**SPIN1, Uncharacterized protein in Bos taurus [E1BD88]**

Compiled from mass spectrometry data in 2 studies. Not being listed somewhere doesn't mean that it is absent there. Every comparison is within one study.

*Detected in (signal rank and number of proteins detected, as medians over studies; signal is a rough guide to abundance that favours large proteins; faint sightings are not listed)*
- testis  #1800 of 4400 (1 study)
- anterior pituitary  #2200 of 3800 (1 study)

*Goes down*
- anterior pituitary gland of 21-week-old Angus heifer calves; high plane of nutrition vs moderate plane of nutrition: 1.5-fold (n=12)